## GFAP Glial fibrillary acidic protein in Homo sapiens [P14136]

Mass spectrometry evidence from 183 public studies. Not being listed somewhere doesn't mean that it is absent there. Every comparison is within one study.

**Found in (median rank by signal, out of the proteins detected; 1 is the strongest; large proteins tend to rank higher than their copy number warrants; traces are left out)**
dentate gyrus | no. 1 of 4900 (1 study)
brainstem | no. 1 of 4000 (1 study)
olfactory bulb | no. 1 of 3000 (2 studies)
medulla oblongata | no. 1 of 2900 (1 study)
ReN-derived astrocytes | no. 1 of 2300 (1 study)
glioblastoma cells | no. 2 of 6400 (5 studies, 1 to 250)
differentiated neural progenitor cells | no. 2 of 5900 (1 study)
high-grade glioma | no. 2 of 3500 (2 studies, 1 to 3)
glioblastoma tumor | no. 2 of 3100 (1 study)
motor cortex | no. 2 of 3000 (1 study)
iPSC-derived astrocytes | no. 3 of 6100 (2 studies, 2 to 4)
medulloblastoma tumor | no. 4 of 8300 (1 study)
hippocampus | no. 3 of 4100 (4 studies, 1 to 11)
substantia nigra | no. 3 of 3200 (4 studies, 2 to 5)
glioblastoma primary cells | no. 3 of 3200 (1 study)
epiretinal membrane | no. 2 of 1200 (1 study)
white matter | no. 3 of 2000 (6 studies, 1 to 7)
prefrontal cortex | no. 4 of 1600 (3 studies, 3 to 43)
brain | no. 6 of 4300 (6 studies, 1 to 41)
craniopharyngioma | no. 6 of 3600 (1 study)
brain capillary | no. 3 of 390 (1 study)
cerebellum | no. 11 of 3700 (5 studies, 2 to 57)
brain parenchyma | no. 5 of 570 (1 study)
frontal cortex | no. 12 of 3500 (6 studies, 2 to 46)
dorsolateral prefrontal cortex | no. 12 of 2800 (1 study)
Purkinje cells | no. 14 of 3400 (1 study)
U251 cells | no. 18 of 5400 (3 studies, 10 to 1100)
hippocampal graft (Homo sapiens with Mus musculus) | no. 23 of 7600 (1 study)
middle temporal gyrus | no. 16 of 3200 (1 study)
diffuse intrinsic pontine glioma cells | no. 17 of 3300 (1 study)
premotor cortex | no. 18 of 3700 (1 study)
temporal lobe | no. 19 of 3800 (1 study)
parietal cortex | no. 19 of 3700 (1 study)
occipital cortex | no. 21 of 3800 (1 study)
perirhinal cortex | no. 25 of 4900 (1 study)
cerebral arteries | no. 9 of 430 (1 study)
neural retina | no. 13 of 810 (1 study)
inner limiting membrane | no. 14 of 670 (1 study)
sensorimotor cortex | no. 31 of 3200 (1 study)
CA1 region of hippocampus | no. 41 of 5300 (1 study)
astrocytes (Homo sapiens with Human immunodeficiency virus 1 with Severe acute respiratory syndrome coronavirus 2) | no. 43 of 5600 (1 study)
Mast97 cells | no. 60 of 8700 (1 study)
temporal cortex | no. 52 of 4800 (2 studies, 36 to 69)
entorhinal cortex | no. 55 of 4800 (1 study)
medulloblastoma | no. 78 of 7700 (2 studies, 4 to 150)
cerebral cortex | no. 66 of 5500 (5 studies, 6 to 170)
astrocytes (Homo sapiens with Severe acute respiratory syndrome coronavirus 2) | no. 67 of 5600 (1 study)
spinal cord | no. 26 of 820 (1 study)
SEM cells | no. 91 of 8100 (1 study)
anus | no. 56 of 2600 (1 study)
astrocytes | no. 78 of 4800 (2 studies, 73 to 83)
thyroid | no. 54 of 2200 (1 study)
ovary | no. 56 of 2300 (1 study)
retina | no. 100 of 4100 (2 studies, 80 to 120)
tonsil | no. 77 of 2200 (1 study)
cortical organoids | no. 120 of 4900 (3 studies, 13 to 960)
pancreatic cancer cells | no. 120 of 4000 (1 study)
patient-derived glioblastoma cells | no. 150 of 4100 (1 study)
meninges | no. 130 of 2800 (2 studies, 58 to 210)
ventricular zone | no. 150 of 2600 (1 study)
endometrium | no. 190 of 4000 (1 study)
midbrain organoids | no. 250 of 6300 (1 study)
aortic valve | no. 210 of 3800 (1 study)
trigeminal ganglion | no. 190 of 2300 (1 study)
iPSC-derived astrocytes (Homo sapiens with JC polyomavirus) | no. 380 of 7600 (1 study)
cerebellar white matter | no. 140 of 890 (1 study)
LGG275 astrocytoma cells | no. 350 of 5300 (1 study)
iPSC-derived retinal pigment epithelium | no. 520 of 7600 (1 study)
786-O cells | no. 240 of 1600 (1 study)
metastatic pancreatic ductal adenocarcinoma tumor | no. 560 of 7000 (1 study)
differentiated neurons | no. 390 of 3200 (1 study)
chorionic villi | no. 270 of 1500 (1 study)
mitral valve | no. 310 of 1900 (2 studies, 240 to 380)
epidermal keratinocytes | no. 420 of 3400 (2 studies, 51 to 790)
cerebellar cortex | no. 270 of 1100 (2 studies, 56 to 490)
urinary bladder | no. 330 of 1600 (1 study)
endothelial cells | no. 280 of 1000 (1 study)
adrenal gland | no. 730 of 5600 (2 studies, 130 to 1300)
induced neurons | no. 820 of 6500 (2 studies, 110 to 1500)
olfactory mucosa | no. 650 of 3300 (1 study)
dorsal subventricular zone | no. 320 of 770 (1 study)
decidua | no. 540 of 1900 (1 study)
retinal pigment epithelium | no. 1000 of 7100 (1 study)
pheochromocytoma cells | no. 760 of 3600 (1 study)
meningioma | no. 430 of 1100 (1 study)
SW1463 cells | no. 1300 of 8600 (1 study)
skull | no. 960 of 4200 (2 studies, 720 to 1200)
iPSC-derived neural cells | no. 1400 of 8300 (1 study)
testis | no. 710 of 2000 (1 study)
cerebral organoids | no. 1100 of 4700 (7 studies, 41 to 3100)
Caki-1 cells | no. 780 of 2200 (1 study)
medial ganglionic eminence | no. 520 of 760 (1 study)
subplate | no. 550 of 830 (1 study)
saliva | no. 720 of 1000 (1 study)
cortical plate | no. 1200 of 2600 (1 study)
skull bone marrow | no. 1600 of 4300 (1 study)
iPSC-derived neural stem cells (Homo sapiens with Zika virus) | no. 970 of 1500 (1 study)
frontal lobe | no. 1400 of 3000 (1 study)
cardiac microtissue | no. 1500 of 3300 (1 study)
MO3.13 cells | no. 1100 of 1700 (1 study)
neurons | no. 2000 of 5800 (1 study)
double-positive cells | no. 2000 of 5800 (1 study)
neural progenitor cells | no. 2100 of 5700 (3 studies, 100 to 2200)
pancreas | no. 2400 of 6400 (1 study)
pancreatic duct-like organoids | no. 1900 of 3900 (1 study)
stem cell-derived cardiomyocyte aggregates | no. 2000 of 4000 (1 study)
nasal mucosa | no. 2000 of 4000 (1 study)
heart left ventricle | no. 1600 of 2500 (1 study)
blood neutrophils | no. 2200 of 4200 (2 studies, 2000 to 2500)
anterior lens capsule | no. 2600 of 5500 (1 study)
telencephalic organoids | no. 3100 of 5900 (1 study)
bone marrow stromal stem cells | no. 2500 of 3700 (1 study)
BT-474 cells | no. 2900 of 4800 (1 study)
lung microvascular endothelial cells | no. 2900 of 4600 (1 study)
pancreatic stellate cells | no. 2800 of 4200 (1 study)
Huh7 cells | no. 3900 of 7400 (1 study)
iPSC-derived dopaminergic neurons | no. 4700 of 8800 (1 study)
K029A cells | no. 4100 of 6600 (1 study)
ovarian tumor | no. 5200 of 8900 (1 study)
colon organoids | no. 4600 of 6800 (1 study)
breast | no. 4800 of 7300 (1 study)
articular chondrocytes | no. 4900 of 7200 (1 study)
HT-1080 cells | no. 5400 of 8900 (1 study)

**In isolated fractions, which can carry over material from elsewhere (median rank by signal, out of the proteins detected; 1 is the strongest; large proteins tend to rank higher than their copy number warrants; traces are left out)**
spinal cord, synaptoneurosomes | no. 2 of 5500 (1 study)
substantia nigra pars compacta, neuromelanin granules | no. 1 of 1200 (1 study)
spinal cord, insoluble fraction | no. 1 of 690 (1 study)
frontal cortex, aggregate-depleted supernatant | no. 2 of 1500 (1 study)
brain, extracellular matrix | no. 2 of 1200 (1 study)
brain, total lysate | no. 2 of 1100 (1 study)
hippocampus, RIPA buffer extract | no. 4 of 4200 (1 study)
hippocampus, lysis buffer extract | no. 6 of 4300 (1 study)
substantia nigra, neuromelanin granules | no. 6 of 1800 (1 study)
iPSC-derived astrocytes, culture medium | no. 8 of 3100 (1 study)
frontal cortex, high-speed pellet | no. 5 of 1100 (1 study)
subventricular zone, extracellular matrix | no. 6 of 700 (1 study)
glioblastoma CUSA fluid, <10 kDa fraction | no. 2 of 57 (1 study)
white matter, extracellular vesicles | no. 19 of 3500 (1 study)
cerebral cortex, microvessels | no. 26 of 6100 (1 study)
hippocampus, extracellular vesicles | no. 10 of 870 (1 study)
hippocampus, extracellular matrix | no. 8 of 500 (1 study)
cerebral cortex, synaptosomes | no. 11 of 840 (1 study)
frontal cortex, extracellular matrix | no. 12 of 900 (1 study)
brain, sarkosyl-insoluble fraction | no. 21 of 2500 (1 study)
brain tumor, extracellular matrix | no. 8 of 340 (1 study)
frontal cortex, sarkosyl-insoluble fraction | no. 18 of 1400 (2 studies, 5 to 32)
cerebral cortex, synaptoneurosomes | no. 41 of 5400 (1 study)
U-87 MG cells, histones | no. 11 of 320 (1 study)
Brodmann area 39 cortex, sarkosyl-insoluble fraction | no. 22 of 1200 (1 study)
cingulate gyrus, sarkosyl-insoluble fraction | no. 22 of 1100 (1 study)
cerebral cortex, insoluble fraction | no. 25 of 1200 (1 study)
retina, RIPA buffer extract | no. 50 of 4600 (1 study)
middle frontal gyrus, membranes | no. 32 of 1700 (1 study)
cerebellum, extracellular matrix | no. 16 of 390 (1 study)
retina, lysis buffer extract | no. 55 of 4400 (1 study)
angular gyrus, Sarkosyl-soluble fraction | no. 55 of 4000 (1 study)
prefrontal cortex, extracellular matrix | no. 19 of 350 (1 study)
prefrontal cortex, extracellular vesicles | no. 30 of 820 (1 study)
caudate nucleus, extracellular vesicles | no. 31 of 840 (1 study)
cerebral cortex, sarkosyl-insoluble fraction | no. 47 of 1800 (1 study)
fetal cortex cerebroids, soluble ECM fraction | no. 60 of 2800 (1 study)
parietal cortex, extracellular matrix | no. 28 of 590 (1 study)
brain microvessels, microvessels | no. 58 of 1600 (1 study)
angular gyrus, sarkosyl-insoluble fraction | no. 130 of 7500 (1 study)
brain white matter, myelin | no. 160 of 4600 (1 study)
cerebrospinal fluid, extracellular vesicles | no. 56 of 470 (1 study)
substantia nigra, synaptosomes | no. 95 of 1100 (1 study)
aortic valve, core matrisome extract | no. 80 of 740 (1 study)
prefrontal cortex, large extracellular vesicles | no. 100 of 1100 (1 study)
HEK293T cells, lysosomes | no. 160 of 2600 (1 study)
prefrontal cortex, small extracellular vesicles | no. 100 of 510 (1 study)
brain, extracellular vesicles | no. 230 of 2400 (2 studies, 96 to 370)
cerebral organoids, extracellular vesicles | no. 170 of 1300 (1 study)
iPSC-derived astrocytes, extracellular vesicles (Homo sapiens with JC polyomavirus) | no. 380 of 3600 (1 study)
iPSC-derived motor neurons, synaptosomes | no. 440 of 3300 (1 study)
iPSC-derived astrocytes, extracellular vesicles | no. 470 of 3600 (1 study)
fetal cortex cerebroids, insoluble extracellular matrix fraction | no. 680 of 2500 (1 study)
fetal cortex cerebroids, cellular CHAPS-soluble fraction | no. 730 of 2700 (1 study)

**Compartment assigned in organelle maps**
centrosome | HEK293 cells

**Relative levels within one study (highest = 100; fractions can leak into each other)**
spinal cord 100, cerebellar white matter 17, dorsal subventricular zone 2, medial ganglionic eminence 2, down to striatum 1

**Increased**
term vs second trimester gestation — extracellular vesicles isolated from human amniotic fluid — 1.9× (n=6)
c9+FTLD-TDP vs healthy control — brain tissue from human donors — 2.7× (n=10)
ancestral SARS-CoV-2 (3 days) vs not infected — human Calu-3 lung adenocarcinoma cells — 1.6× (n=3)
hESC-macrophage engraftment vs no macrophages, day 14 — engineered cardiac microtissues from human embryonic stem cell-derived cardiomyocytes and fibroblasts — 2.2× (n=9)
day 120 vs day 0 of differentiation — human cerebral organoids derived from stem cells — 3.2× (n=4)
cortical organoids (IDMA medium) vs undifferentiated iPSCs — 10-week cortical organoids differentiated from human induced pluripotent stem cells vs human induced pluripotent stem cells (UCLiOO017-A-1 line) — quantified only in IDMA organoid (n=3)
semantic dementia vs non-demented controls — laser-capture microdissected dentate gyrus of human hippocampus — 2× (n=15)
14 days of differentiation (PBS) vs undifferentiated — human neural stem cells differentiated in culture for 14 days vs human neural stem cells in culture — quantified only in PBS (n=3)
30 days of differentiation vs undifferentiated stem cells — human neocortex-derived neuroepithelial stem cell cultures — 12× (n=3)
60 days of differentiation vs undifferentiated stem cells — human neocortex-derived neuroepithelial stem cell cultures — 27× (n=3)
90 days of differentiation vs undifferentiated stem cells — human neocortex-derived neuroepithelial stem cell cultures — 50× (n=3)
120 days of differentiation vs undifferentiated stem cells — human neocortex-derived neuroepithelial stem cell cultures — 80× (n=2)
cerebral amyloid angiopathy vs non-demented controls (Braak 0-3) — frontal cortex tissue homogenates from human donors — 2.3× (n=5)
C9ORF72 frontotemporal dementia vs control — synaptosomes from postmortem human frontal cortex — 3.2× (n=10)
replicative senescent vs proliferative, both ATP-supplemented — NP-40-soluble fraction of human IMR90 lung fibroblasts — 2.3× (n=4)
Ngn2-induced neurons (18 days) vs hiPSCs — human hiPSC-derived Ngn2-induced neurons vs human hiPSCs — 68× (n=2)
E14 (1 µM, 18 h) vs DMSO — human MM.1S multiple myeloma cells — 2.7× (n=4)
day 3 vs day 0 of neuronal induction, 2D culture — human ReNcell neural stem cells differentiated into neurons — 2.4× (n=2)
day 8 vs day 0 of neuronal induction, 2D culture — human ReNcell neural stem cells differentiated into neurons — 5.4× (n=2)
day 18 vs day 0 of neuronal induction, 2D culture — human ReNcell neural stem cells differentiated into neurons — 6× (n=2)
day 3 vs day 0 of neuronal induction, 3D culture — human ReNcell neural stem cells differentiated into neurons — 1.8× (n=2); this study has 2 more such comparisons
FT671 vs DMSO, undifferentiated — human SH-SY5Y neuroblastoma cells — 1.6× (n=3)
day 90 vs day 60 — intact dorsal forebrain-enriched telencephalic organoids grown from human H9 embryonic stem cells — 1.6× (n=3)
semantic dementia vs non-demented controls — laser-microdissected grey matter of temporal cortex from human post-mortem brain — 5.6× (n=22)
early-onset Alzheimer's disease vs age-matched cognitively unimpaired younger controls — post-mortem middle temporal lobe grey matter from human donors — 3.5× (n=11)
late-onset Alzheimer's disease vs age-matched cognitively unimpaired older controls — post-mortem middle temporal lobe grey matter from human donors — 2× (n=31)
MS chronic inactive lesion vs control white matter — laser-microdissected formalin-fixed post-mortem human brain tissue — 9.1× (n=3)

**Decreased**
ancestral SARS-CoV-2 (7 days) vs UV-inactivated ancestral virus — human Calu-3 lung adenocarcinoma cells — 1.4× (n=3)
venetoclax-azacitidine resistant subline vs parental — human HL-60 acute myeloid leukemia cells — 1.8× (n=4)
stimulation (anti-CD3/CD28, IL-12, IL-18, 18 h) vs IL-2 only — IL-2 expanded human MAIT cells isolated from blood and cultured — 1.7× (n=4)
12 h after enzymatic dissociation vs undissociated monolayer — human induced pluripotent stem cell-derived retinal pigment epithelium monolayers — 2.4× (n=3)
48 h after enzymatic dissociation vs undissociated monolayer — human induced pluripotent stem cell-derived retinal pigment epithelium monolayers — 2× (n=3)
rosiglitazone vs DMSO (8 days) — in vitro differentiated human SGBS adipocytes — 1.7× (n=3)
10 µM TBBPA vs DMSO (8 days) — in vitro differentiated human SGBS adipocytes — 3.6× (n=4)
10 µM TCBPA vs DMSO (8 days) — in vitro differentiated human SGBS adipocytes — 2.5× (n=4)
10 µM ALGERNON (72 h) vs untreated — human U251 glioblastoma cells — 1.8× (n=3)
DYRK1A knockdown (doxycycline 72 h) vs same cells without doxycycline — human U251 glioblastoma cells carrying doxycycline-inducible shRNA — 1.9× (n=3)
temozolomide for 6 days vs untreated — human U251 glioblastoma cells under continuous temozolomide treatment — 2.8× (n=5)
temozolomide for 10 days vs untreated — human U251 glioblastoma cells under continuous temozolomide treatment — 4.3× (n=5)
temozolomide for 21 days vs untreated — human U251 glioblastoma cells under continuous temozolomide treatment — 16× (n=5)
TBXT-inhibiting DARPin D4 vs control DARPin E3_5, both with IGFBP3 knockout — human UM-Chor1 chordoma cells expressing Cas9 — 2.1× (n=3)
stage T1 grade 2-3 vs stage Ta grade 1 tumours — urothelial bladder cancer tissue from patients — 2.4× (n=6)
stage T2-T3 grade 3 vs stage Ta grade 1 tumours — urothelial bladder cancer tissue from patients — 2.7× (n=6)

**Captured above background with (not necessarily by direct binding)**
nanoparticle set B enrichment vs no nanoparticles — human cerebrospinal fluid peptides in the flow-through of mixed-mode anion exchange glycopeptide enrichment — 22× (n=2)
APEX2-SEC24A vs APEX2 alone, in TECPR2 mutant cells — human 293T cells expressing APEX2 alone or APEX2-tagged ER exit site components — quantified only in MUT SEC24A (n=4)

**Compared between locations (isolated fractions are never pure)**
cortical plate vs ventricular zone — microdissected layers of human developing neocortex — 8.4× lower (n=4, technical repeats)
CD44-negative GLAST-negative oligodendrocyte-like cells vs CD44-positive GLAST-positive astrocyte-like cells — sorted cells of the IDH1-mutant astrocytoma-derived line LGG275 after growth factor withdrawal — 14× lower (n=3)
hSYN1::dTomato+ neurons vs SOX2::EGFP+ progenitors at day 90 — Homo sapiens — 2.3× lower (n=3)
hSYN1::dTomato+ neurons vs SOX2::EGFP+ progenitors at day 120 — Homo sapiens — 2.5× lower (n=3)
skull vs vertebra — Homo sapiens — 5.8× higher (n=15)
spinal cord vs cerebral cortex — formalin-fixed paraffin-embedded mid-gestation human fetal brain tissue (14-16 gestational weeks) — 180× higher (n=6)
white matter vs cortex in control brain — laser-microdissected formalin-fixed post-mortem human brain tissue — 11× higher (n=3)

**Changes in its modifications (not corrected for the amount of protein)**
S13 phosphorylation (P14136): 10 µM L41 (72 h) vs untreated — human U251 glioblastoma cells — 2.1× higher (n=4)
S298 phosphorylation (P14136): 10 µM L41 (72 h) vs untreated — human U251 glioblastoma cells — 1.8× higher (n=4)
S298 phosphorylation (P14136): 10 µM ALGERNON (72 h) vs untreated — human U251 glioblastoma cells — 2.2× lower (n=4)
S398 phosphorylation (P14136): 10 µM L41 (72 h) vs untreated — human U251 glioblastoma cells — 1.6× higher (n=4)
S398 phosphorylation (P14136): 10 µM ALGERNON (72 h) vs untreated — human U251 glioblastoma cells — 2.2× lower (n=4)